Mus musculus MAP6 domain-containing protein 1 (Map6d1)

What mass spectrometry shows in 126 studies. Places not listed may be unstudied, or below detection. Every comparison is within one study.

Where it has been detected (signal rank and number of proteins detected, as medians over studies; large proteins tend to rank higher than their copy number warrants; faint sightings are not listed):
astrocytes  rank 530 of 6200 (1 study)
dentate gyrus  rank 440 of 3800 (2 studies, 350 to 530)
cortex  rank 990 of 3400 (4 studies, 820 to 2100)
spinal cord  rank 1000 of 3500 (3 studies, 850 to 1600)
prefrontal cortex  rank 1500 of 6200 (3 studies, 1500 to 3600)
cerebellum  rank 1500 of 5500 (9 studies, middle half 1300 to 1500)
olfactory bulb  rank 1300 of 3600 (3 studies, 360 to 3300)
striatum  rank 1800 of 5400 (8 studies, middle half 1400 to 2500)
hippocampus  rank 1600 of 4500 (37 studies, middle half 1200 to 2100)
cerebral cortex  rank 1800 of 5600 (12 studies, middle half 1200 to 2200)
brain  rank 1800 of 5000 (36 studies, middle half 1500 to 2500)
dentate gyrus granule cell layer  rank 1500 of 3700 (1 study)
forebrain excitatory neurons  rank 1800 of 4700 (1 study)
corpus callosum  rank 1900 of 5100 (2 studies, 1400 to 2400)
hypothalamus  rank 2100 of 6200 (6 studies, 1200 to 4500)
frontal cortex  rank 2000 of 5400 (2 studies, 780 to 3200)
motor cortex  rank 1300 of 2100 (1 study)
medial prefrontal cortex  rank 1400 of 2400 (1 study)
midbrain  rank 2200 of 5100 (1 study)
hippocampal CA pyramidal cell layer  rank 1900 of 3800 (1 study)
thalamus  rank 3200 of 8800 (1 study)
nucleus accumbens  rank 2600 of 5400 (1 study)
forebrain  rank 4000 of 7600 (1 study)
hippocampal graft (Homo sapiens with Mus musculus)  rank 4600 of 7600 (1 study)

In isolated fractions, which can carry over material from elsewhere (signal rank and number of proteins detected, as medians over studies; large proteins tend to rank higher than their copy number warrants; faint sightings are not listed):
cerebral cortex, cytosol  rank 1100 of 8200 (1 study)
hippocampus, synaptosomes  rank 1100 of 5000 (1 study)
hippocampus, cytosol  rank 1400 of 7800 (1 study)
brain and spinal cord, myelin  rank 1200 of 4400 (1 study)
striatum, synaptosomes  rank 2000 of 7800 (1 study)
cerebral cortex, synaptosomes  rank 2000 of 8100 (1 study)

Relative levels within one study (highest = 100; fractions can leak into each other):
brain 100, liver 13, kidney 11
dorsal spinal cord 100

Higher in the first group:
brain of C57BL/6J mice | 4 weeks vs 1 week of age | 18× (n=9)

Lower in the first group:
corpus callosum of mice | lysolecithin lesion at 7 dpi vs no injection | 1.6× (n=4)
primary cortical neurons cultured from E16.5 C57BL/6 mouse embryos | NMDA-induced chemical LTD vs untreated | 1.5× (n=4)
striatum of mice | R6/2 vs non-carrier, both with astrocyte-targeted ZFP | 2.1× (n=3)

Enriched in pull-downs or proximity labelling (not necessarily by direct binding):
pull-downs with anti-gephyrin or control binders from cortex and hippocampus lysates of adult C57BL/6J mice vs pull-downs with control IgG from cortex and hippocampus lysates of adult C57BL/6J mice | anti-gephyrin antibody 3B11 pull-down vs control IgG pull-down | quantified only in 3B11 antibody (n=3, technical repeats)
biotinylated proteins captured from hippocampal CA1 of mice | PSD95-TurboID in stratum radiatum vs control TurboID | 3.4× (n=4)

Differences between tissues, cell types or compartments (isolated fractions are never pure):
Mus musculus | isolated brain endothelial cells vs full brain tissue | quantified only in Full brain (n=4)
Mus musculus | cerebellum vs frontal cortex | 1.6× lower (n=8)
Mus musculus | dorsal spinal cord vs dorsal root ganglia | quantified only in Spinal cord (n=6)
Mus musculus | kidney vs brain | 9.4× lower (n=2)
Mus musculus | liver vs brain | 7.5× lower (n=2)